**Gallus gallus SLC9A3R1 – Na(+)/H(+) exchange regulatory cofactor NHE-RF**

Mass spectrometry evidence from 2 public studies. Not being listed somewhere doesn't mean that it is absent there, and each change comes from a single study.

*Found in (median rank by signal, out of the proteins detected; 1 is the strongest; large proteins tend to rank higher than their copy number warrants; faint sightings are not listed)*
chondrogenic micromass culture  #2100 of 5900 (1 study)

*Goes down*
day 15 vs day 1 of chondrogenic culture [chondrogenic micromass cultures from chicken embryonic limb bud chondroprogenitor cells]: 5.3-fold (n=3)
day 6 vs day 1 of chondrogenic culture [chondrogenic micromass cultures from chicken embryonic limb bud chondroprogenitor cells]: 4.2-fold (n=3)

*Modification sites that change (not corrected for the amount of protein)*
S264 phosphorylation (F1NK29): 4 h incubation at 37.8 °C vs diapause [chicken embryos (blastoderm)]: 1.4-fold lower (n=3)